# TGGT1_305920, endonuclease III family 1 protein in Toxoplasma gondii [TGGT1_305920-t26_1-p1]

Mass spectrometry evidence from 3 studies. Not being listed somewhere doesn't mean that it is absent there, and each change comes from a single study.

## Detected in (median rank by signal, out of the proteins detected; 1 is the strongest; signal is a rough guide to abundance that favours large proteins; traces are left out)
tachyzoites: #2700 of 4800 (2 studies, 2100 to 3200)

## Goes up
Toxoplasma gondii tachyzoites (RH dKU80 background) complemented with TgPRO, grown in human fibroblasts and isolated | 1% oxygen vs 21% oxygen, in parasites with RNA-binding-deficient TgPRO mutant | 1.4-fold (n=3)

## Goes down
Toxoplasma gondii GT1 tachyzoites purified from infected human foreskin fibroblast cultures | iron depletion (deferoxamine) vs control | 2.8-fold (n=3)